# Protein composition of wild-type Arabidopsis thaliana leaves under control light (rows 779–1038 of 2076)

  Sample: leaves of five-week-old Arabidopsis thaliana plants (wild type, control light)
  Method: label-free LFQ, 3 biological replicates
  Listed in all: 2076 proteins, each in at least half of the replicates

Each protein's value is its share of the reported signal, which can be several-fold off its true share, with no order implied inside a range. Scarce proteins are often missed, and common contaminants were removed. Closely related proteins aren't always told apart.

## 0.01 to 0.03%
ABC transporter G family member 36 (ABCG36) [Q9XIE2]; ABC transporter I family member 6, chloroplastic (ABCI6) [Q9CAF5]; Acetyl-coenzyme A carboxylase carboxyl transferase subunit beta, chloroplastic (accD) [P56765]; Aconitate hydratase 2, mitochondrial (ACO2) [Q94A28]; Actin-3 (ACT3/ACT1) [P0CJ47]; Anaerobic nitrite reductase AHB2 (AHB2) [O24521]; Protein AIG2 B (AIG2B) [Q9MBH2]; Aminoaldehyde dehydrogenase ALDH10A8, chloroplastic (ALDH10A8) [Q9S795]; Aldehyde dehydrogenase family 2 member C4 (ALDH2C4) [Q56YU0]; Succinate-semialdehyde dehydrogenase, mitochondrial (ALDH5F1) [Q9SAK4]; Acetolactate synthase, chloroplastic (ALS) [P17597]; Metacaspase-4 (AMC4) [O64517]; Alpha-amylase 3, chloroplastic (AMY3) [Q94A41]; Aminopeptidase M1 (APM1) [Q8VZH2]; Aspartate aminotransferase, mitochondrial (ASP1) [P46643]; At1g04040/F21M11_2 (At1g04040) [Q9ZWC4]; NAD(P)-linked oxidoreductase superfamily protein (At1g04420) [Q8VZ23]; Uncharacterized oxidoreductase At1g06690, chloroplastic (At1g06690) [Q94A68]; Leucine--tRNA ligase, cytoplasmic (At1g09620) [F4I116].
NAD(P)-linked oxidoreductase superfamily protein (At1g14345) [Q949S6]; Translation initiation factor IF-2, chloroplastic (At1g17220) [Q9SHI1]; DPP6 N-terminal domain-like protein (At1g21680) [Q9XI10]; 3-oxoacyl-[acyl-carrier-protein] reductase, chloroplastic (At1g24360) [P33207]; 3-phosphoshikimate 1-carboxyvinyltransferase (At1g48860) [F4I035]; Carboxyvinyl-carboxyphosphonate phosphorylmutase, chloroplastic (At1g77060) [O49290]; EP1-like glycoprotein 1 (At1g78820) [Q9ZVA1]; Elongation factor 1-delta 2 (At2g18110) [Q9SI20]; Coatomer subunit alpha-2 (At2g21390) [Q9SJT9]; At2g27680/F15K20.22 (At2g27680) [Q9ZUX0]; AICARFT/IMPCHase bienzyme family protein (At2g35040) [O64767]; Thylakoid lumenal 15 kDa protein 1, chloroplastic (At2g44920) [O22160]; Adenine nucleotide alpha hydrolases-like superfamily protein (At2g47710) [O82240]; Probable pectate lyase 8 (At3g07010/At5g48900) [Q9M8Z8]; Adenine nucleotide alpha hydrolases-like superfamily protein (At3g11930) [F4J8J7]; NADH dehydrogenase [ubiquinone] 1 alpha subcomplex subunit 6 (At3g12260) [Q9LHI0]; Peroxisomal 2,4-dienoyl-CoA reductase [(3E)-enoyl-CoA-producing] (At3g12800) [Q9LTV6]; AT3g17020/K14A17_14 (At3g17020) [Q9LSP5]; Glutathione reductase, cytosolic (At3g24170) [P48641].
Plant/protein (At3g61870) [F4IX01]; Probable methyltransferase PMT3 (At4g14360) [Q93YV7]; At4g18810 (At4g18810) [Q8VYA4]; At4g21108/At4g21108 (At4g21105) [Q944S8]; Thylakoid lumenal 17.9 kDa protein, chloroplastic (At4g24930) [Q9SW33]; Coatomer subunit gamma (At4g34450) [Q0WW26]; Aminoacylase-1 (At4g38220) [Q8S9L3]; Haloacid dehalogenase-like hydrolase domain-containing protein At4g39970 (At4g39970) [Q680K2]; NADH dehydrogenase [ubiquinone] flavoprotein 1, mitochondrial (At5g08530) [Q9FNN5]; Pyruvate kinase (At5g08570) [Q9FNN1]; Serine--tRNA ligase, cytoplasmic (At5g27470) [Q39230]; At5g45170 (At5g45170) [Q6NMA9]; Adenylate kinase 2, chloroplastic (At5g47840) [Q9FIJ7]; Uncharacterized protein At5g48480 (At5g48480) [Q9LV66]; Probable NADH dehydrogenase [ubiquinone] 1 alpha subcomplex subunit 5, mitochondrial (At5g52840) [Q9FLX7]; Dihydrolipoyllysine-residue succinyltransferase component of 2-oxoglutarate dehydrogenase complex 1, mitochondrial (At5g55070) [Q9FLQ4]; Glycerol-3-phosphate acyltransferase, chloroplastic (ATS1) [Q43307]; Beta-amylase 3, chloroplastic (BAM3) [O23553]; Is a member of the PF|00364 Biotin-requiring enzymes family (BLP1) [Q8VZ68].
Protein BOLA4, chloroplastic/mitochondrial (BOLA4) [Q9LF68]; Beta-D-xylosidase 1 (BXL1) [Q9FGY1]; Acetyl-coenzyme A carboxylase carboxyl transferase subunit alpha, chloroplastic (CAC3) [Q9LD43]; Cinnamyl alcohol dehydrogenase 4 (CAD4) [P48523]; Cinnamyl alcohol dehydrogenase 7 (CAD7) [Q02971]; Carbamoyl phosphate synthase small chain, chloroplastic (CARA) [Q9LVW7]; Carbamoyl phosphate synthase arginine-specific large chain, chloroplastic (CARB) [Q42601]; CBS domain-containing protein CBSX2, chloroplastic (CBSX2) [Q9C5D0]; CBS domain-containing protein CBSX3, mitochondrial (CBSX3) [Q9LEV3]; Carotenoid 9,10(9',10')-cleavage dioxygenase 1 (CCD1) [O65572]; T-complex protein 1 subunit alpha (CCT1) [P28769]; T-complex protein 1 subunit beta (CCT2) [Q940P8]; T-complex protein 1 subunit gamma (CCT3) [Q84WV1]; T-complex protein 1 subunit delta (CCT4) [Q9LV21]; T-complex protein 1 subunit eta (CCT7) [Q9SF16]; T-complex protein 1 subunit theta (CCT8) [Q94K05]; Magnesium-chelatase subunit ChlD, chloroplastic (CHLD) [Q9SJE1]; NADH dehydrogenase [ubiquinone] 1 beta subcomplex subunit 9 (CIB22) [Q945M1]; Calcium-dependent lipid-binding protein (CLB) [Q9LEX1].
ATP-dependent Clp protease proteolytic subunit 3, chloroplastic (CLPP3) [Q9SXJ6]; ATP-dependent Clp protease proteolytic subunit 6, chloroplastic (CLPP6) [Q9SAA2]; ATP-dependent Clp protease proteolytic subunit-related protein 3, chloroplastic (CLPR3) [Q8L770]; ATP-dependent Clp protease ATP-binding subunit CLPT1, chloroplastic (CLPT1) [Q93WL3]; ATP-dependent Clp protease ATP-binding subunit CLPT2, chloroplastic (CLPT2) [Q8GW78]; Probable calcium-binding protein CML13 (CML13) [Q94AZ4]; Cytochrome c oxidase subunit 5b-2, mitochondrial (COX5B-2) [Q9SSB8]; RNA-binding (RRM/RBD/RNP motifs) family protein (CP33C) [A8MS54]; 10 kDa chaperonin, mitochondrial (CPN10) [P34893]; Superoxide dismutase [Cu-Zn] 1 (CSD1) [P24704]; Cold shock protein 2 (CSP2) [Q41188]; Probable carboxylesterase 12 (CXE12) [Q9SMN0]; Peptidyl-prolyl cis-trans isomerase CYP20-1 (CYP20-1) [Q9SP02]; Peptidyl-prolyl cis-trans isomerase CYP28, chloroplastic (CYP28) [O65220]; Bifunctional L-3-cyanoalanine synthase/cysteine synthase D2 (CYSD2) [Q9SXS7]; Mannose-1-phosphate guanylyltransferase 1 (CYT1) [O22287]; Cytochrome B5 isoform D (CYTB5-D) [Q9ZWT2]; Cytochrome b5 isoform E (CYTB5-E) [Q42342]; Protease Do-like 1, chloroplastic (DEGP1) [O22609].
Protease Do-like 2, chloroplastic (DEGP2) [O82261]; 3-dehydroquinate synthase, chloroplastic (DHQS) [Q8VYV7]; Phospho-2-dehydro-3-deoxyheptonate aldolase 2, chloroplastic (DHS2) [Q00218]; Dicarboxylate transporter 1, chloroplastic (DIT1) [Q9LXV3]; At4g16450 (DL4250W) [Q84W12]; Divinyl chlorophyllide a 8-vinyl-reductase, chloroplastic (DVR) [Q1H537]; 1-deoxy-D-xylulose 5-phosphate reductoisomerase, chloroplastic (DXR) [Q9XFS9]; ERBB-3 BINDING PROTEIN 1 (EBP1) [Q96327]; Eukaryotic translation initiation factor 2 subunit beta (EIF2B) [Q41969]; EMBRYO DEFECTIVE 3147 (EMB3147) [Q8RU07]; Ferredoxin C 1, chloroplastic (FDC1) [O23344]; Formate dehydrogenase, chloroplastic/mitochondrial (FDH1) [Q9S7E4]; Peptidyl-prolyl cis-trans isomerase FKBP13, chloroplastic (FKBP13) [Q9SCY2]; Peptidyl-prolyl cis-trans isomerase FKBP15-1 (FKBP15-1) [Q38935]; Fasciclin-like arabinogalactan protein 7 (FLA7) [Q9SJ81]; NADH dehydrogenase [ubiquinone] iron-sulfur protein 4, mitochondrial (FRO1) [Q9FJW4]; Ferredoxin-thioredoxin reductase subunit A2, chloroplastic (FTRA2) [Q8LBP6]; ATP-dependent zinc metalloprotease FTSH 8, chloroplastic (FTSH8) [Q8W585]; Cell division protein FtsZ homolog 1, chloroplastic (FTSZ1) [Q42545].
Cell division protein FtsZ homolog 2-1, chloroplastic (FTSZ2-1) [O82533]; Fumarate hydratase 2 (FUM2) [Q9FI53]; Gamma carbonic anhydrase 2, mitochondrial (GAMMACA2) [Q9C6B3]; Gamma carbonic anhydrase-like 1, mitochondrial (GAMMACAL1) [Q9FMV1]; Guanosine nucleotide diphosphate dissociation inhibitor 1 (GDI1) [Q96254]; Probable glutamyl endopeptidase, chloroplastic (GEP) [Q8VZF3]; Gamma-glutamyl peptidase 1 (GGP1) [Q9M0A7]; Probable phospholipid hydroperoxide glutathione peroxidase 6, mitochondrial (GPX6) [O48646]; 14-3-3-like protein GF14 upsilon (GRF5) [P42645]; 14-3-3-like protein GF14 nu (GRF7) [Q96300]; Glutaredoxin-C2 (GRXC2) [Q9FNE2]; Monothiol glutaredoxin-S14, chloroplastic (GRXS14) [Q84Y95]; Bifunctional monothiol glutaredoxin-S16, chloroplastic (GRXS16) [Q8H7F6]; Probable 2-oxoacid dependent dioxygenase (GSL-OH) [Q9SKK4]; Glutathione S-transferase F7 (GSTF7) [Q9SRY5]; Alpha-glucan water dikinase 1, chloroplastic (GWD1) [Q9SAC6]; Protein HIGH CHLOROPHYLL FLUORESCENCE PHENOTYPE 173, chloroplastic (HCF173) [Q8W4D6]; ATP phosphoribosyltransferase 1, chloroplastic (HISN1A) [Q9S762]; Imidazole glycerol phosphate synthase hisHF, chloroplastic (HISN4) [Q9SZ30].
Histidinol dehydrogenase, chloroplastic (HISN8) [Q9C5U8]; Heme oxygenase 1, chloroplastic (HO1) [O48782]; Chloroplastic import inner membrane translocase subunit HP30-1 (HP30-1) [Q9SCK3]; Heat shock factor-binding protein (HSBP) [Q8GW48]; Heat shock 70 kDa protein 10, mitochondrial (HSP70-10) [Q9LDZ0]; Heat shock 70 kDa protein 17 (HSP70-17) [F4JMJ1]; Heat shock protein 90-3 (HSP90-3) [P51818]; Isocitrate dehydrogenase [NAD] regulatory subunit 1, mitochondrial (IDH1) [Q8LFC0]; Isocitrate dehydrogenase [NAD] catalytic subunit 5, mitochondrial (IDH5) [Q945K7]; 2-isopropylmalate synthase 1, chloroplastic (IPMS1) [Q9LPR4]; Alba DNA/RNA-binding protein (IRP5) [Q9LP53]; 4-hydroxy-3-methylbut-2-enyl diphosphate reductase, chloroplastic (ISPH) [Q94B35]; ARM repeat superfamily protein (KETCH1) [Q93VS8]; Light-harvesting complex-like protein 3 isotype 2, chloroplastic (LIL3.2) [Q6NKS4]; Lectin-like protein (LLP) [Q9LZF5]; Protein LPA3 (LPA3) [Q8H0W0]; Dihydrolipoyl dehydrogenase 2, chloroplastic (LPD2) [F4JLP5]; Diaminopimelate decarboxylase 2, chloroplastic (LYSA2/LYSA1) [Q94A94]; Thioredoxin family protein (MED24.18) [Q940I2].
Methylesterase 2 (MES2) [O80476]; AT5g37360/MNJ8_150 (MNJ8.18) [Q93Z11]; Aluminum induced protein with YGL and LRDR motifs (MQD19.19) [Q9FG81]; Peptide methionine sulfoxide reductase B2, chloroplastic (MSRB2) [Q9C5C8]; Methylenetetrahydrofolate reductase (NADH) 2 (MTHFR2) [O80585]; N-terminal acetyltransferase A complex auxiliary subunit NAA15 (NAA15) [Q8VZM1]; NADH dehydrogenase [ubiquinone] iron-sulfur protein 3 (NAD9) [Q95748]; NAD(P)H-quinone oxidoreductase subunit H, chloroplastic (ndhH) [P56753]; NAD(P)H-quinone oxidoreductase subunit K, chloroplastic (ndhK) [P56756]; NAD(P)H-quinone oxidoreductase subunit M, chloroplastic (ndhM) [Q2V2S7]; NAD(P)H-quinone oxidoreductase subunit U, chloroplastic (ndhU) [Q84VQ4]; DUF2996 family protein (NDHV) [F4IUA0]; Nitrate reductase [NADH] 2 (NIA2) [P11035]; Phosphoethanolamine N-methyltransferase 2 (NMT2) [Q944H0]; Nucleolar protein 56 (NOP56) [Q9SGT7]; Thioredoxin reductase 2 (NTR2) [Q39242]; NADPH-dependent thioredoxin reductase 3 (NTRC) [O22229]; Nucleolin 1 (NUCL1) [Q9FVQ1]; Light-harvesting complex-like protein OHP2, chloroplastic (OHP2) [Q9FEC1].
Hyperosmolality-gated Ca2+ permeable channel 3.1 (OSCA3.1) [Q9C8G5]; Ornithine transcarbamylase, chloroplastic (OTC) [O50039]; Polyadenylate-binding protein 2 (PAB2) [P42731]; Proteasome subunit alpha type-4-A (PAC1) [O81148]; Proteasome subunit alpha type-7-A (PAD1) [P30186]; Proteasome subunit alpha type-3 (PAG1) [O23715]; Probable plastid-lipid-associated protein 13, chloroplastic (PAP13) [Q8S9M1]; Probable plastid-lipid-associated protein 4, chloroplastic (PAP4) [Q9LU85]; Patellin-2 (PATL2) [Q56ZI2]; Proteasome subunit beta type-7-A (PBB1/PBB2) [O23710]; Proteasome subunit beta type-5-A (PBE1) [O23717]; Proteasome subunit beta type-4 (PBG1) [Q7DLR9]; PYK10-binding protein 1 (PBP1) [O04314]; 15-cis-phytoene desaturase, chloroplastic/chromoplastic (PDS) [Q07356]; Peroxidase 12 (PER12) [Q96520]; 6-phosphogluconate dehydrogenase, decarboxylating 2 (PGD2) [Q9FWA3]; Glucose-6-phosphate isomerase 1, chloroplastic (PGI1) [Q8H103]; Glucose-6-phosphate isomerase, cytosolic (PGIC) [P34795]; PGR5-like protein 1A, chloroplastic (PGRL1A) [Q8H112].
Phototropin-1 (PHOT1) [O48963]; Probable aquaporin PIP1-4 (PIP1.4) [Q39196]; Plastidial pyruvate kinase 1, chloroplastic (PKP1) [Q9LIK0]; Plastidial pyruvate kinase 2 (PKP2) [Q9FLW9]; Malate dehydrogenase 1, peroxisomal (PMDH1) [O82399]; Polyribonucleotide nucleotidyltransferase 1, chloroplastic (PNP1) [Q8GZQ3]; Photosynthetic NDH subunit of lumenal location 1, chloroplastic (PNSL1) [O80634]; Photosynthetic NDH subunit of lumenal location 3, chloroplastic (PNSL3) [Q9SGH4]; Gamma-aminobutyrate transaminase POP2, mitochondrial (POP2) [Q94CE5]; Serine/threonine-protein phosphatase 2A 65 kDa regulatory subunit A alpha isoform (PP2AA1) [Q38845]; Soluble inorganic pyrophosphatase 2 (PPA2) [P21216]; Phosphoenolpyruvate carboxylase 1 (PPC1) [Q9MAH0]; PsbP domain-containing protein 5, chloroplastic (PPD5) [P82715]; PsbP domain-containing protein 6, chloroplastic (PPD6) [Q9LXX5]; Protoporphyrinogen oxidase 1, chloroplastic (PPOX1) [P55826]; Photosystem II 5 kDa protein, chloroplastic (PSBT) [Q39195]; At1g80480 (PTAC17) [Q9M8L6]; Tetratricopeptide repeat domain-containing protein PYG7, chloroplastic (PYG7) [B9DHG0]; Ras-related protein RABH1b (RABH1B) [O80501].
Ubiquitin receptor RAD23d (RAD23D) [Q84L30]; Rubisco accumulation factor 1.2, chloroplastic (RAF1.2) [Q9SR19]; Protein REDUCED CHLOROPLAST COVERAGE 1 (REC1) [F4HS99]; RGG repeats nuclear RNA binding protein B (RGGB) [O23593]; UDP-arabinopyranose mutase 1 (RGP1) [Q9SRT9]; Pyruvate, phosphate dikinase regulatory protein 1, chloroplastic (RP1) [O49562]; Large ribosomal subunit protein eL30y (RPL30B) [Q8VZ19]; 26S proteasome non-ATPase regulatory subunit 11 homolog (RPN6) [Q9LP45]; 26S proteasome non-ATPase regulatory subunit 6 homolog (RPN7) [Q93Y35]; Small ribosomal subunit protein bS18c (rps18) [P56807]; Small ribosomal subunit protein bS20c (RPS20) [Q9ASV6]; Small ribosomal subunit protein uS10y (RPS20B) [Q9STY6]; Small ribosomal subunit protein eS6z (RPS6A) [O48549]; 26S proteasome regulatory subunit 6B homolog (RPT3) [Q9SEI4]; S-adenosylmethionine synthase 2 (SAM2) [P17562]; S-adenosylmethionine carrier 1, chloroplastic/mitochondrial (SAMC1) [Q94AG6]; Eukaryotic aspartyl protease family protein (SAP2) [Q9ZVS4]; Small COPII coat GTPase SAR1A (SAR1A) [O04834]; 1,4-alpha-glucan-branching enzyme 2-2, chloroplastic/amyloplastic (SBE2.2) [Q9LZS3].
Selenium-binding protein 2 (SBP2) [Q93WN0]; Subtilisin-like protease SBT1.7 (SBT1.7) [O65351]; Sorbitol dehydrogenase (SDH) [Q9FJ95]; Succinate dehydrogenase subunit 5, mitochondrial (SDH5) [Q9SX77]; Succinate dehydrogenase subunit 6, mitochondrial (SDH6) [Q941A6]; Protein translocase subunit SECA1, chloroplastic (SECA1) [Q9SYI0]; Probable inactive shikimate kinase like 1, chloroplastic (SKL1) [Q9LW20]; Monocopper oxidase-like protein SKU5 (SKU5) [Q9SU40]; Spermidine synthase 2 (SPDSYN2) [O48661]; Probable sucrose-phosphatase 2 (SPP2) [Q9SJ66]; Sucrose-phosphate synthase 1 (SPS1) [Q94BT0]; 3-isopropylmalate dehydratase small subunit 3 (SSU3) [Q9LYT7]; Sec-independent protein translocase protein TATB, chloroplastic (TATB) [Q9XH75]; Phosphomethylpyrimidine synthase, chloroplastic (THIC) [O82392]; Protein TIC 40, chloroplastic (TIC40) [Q9FMD5]; Protein TIC 62, chloroplastic (TIC62) [Q8H0U5]; Eukaryotic translation initiation factor 3 subunit F (TIF3F1) [O04202]; Temperature-induced lipocalin-1 (TIL) [Q9FGT8]; Triacylglycerol lipase-like 1 (TLL1) [F4HRB4].
Translocase of chloroplast 159, chloroplastic (TOC159) [O81283]; Protein TOC75-3, chloroplastic (TOC75-3) [Q9STE8]; Tryptophan synthase alpha chain, chloroplastic (TSA1) [Q42529]; Tubulin beta-6 chain (TUBB6) [P29514]; Ubiquitin-conjugating enzyme E2 36 (UBC36/UBC35) [Q9FZ48]; Stress-response A/B barrel domain-containing protein UP3 (UP3) [Q9SIP1]; Uracil phosphoribosyltransferase, chloroplastic (UPP) [Q9M336]; V-type proton ATPase subunit G1 (VHA-G1) [O82628]; V-type proton ATPase subunit H (VHA-H) [Q9LX65]; Inositol-phosphate phosphatase (VTC4) [Q9M8S8]; Xyloglucan endotransglucosylase/hydrolase protein 4 (XTH4) [Q39099]; Photosystem I assembly protein Ycf3 (ycf3) [P61843]; Obg-like ATPase 1 (YchF1) [Q9SA73].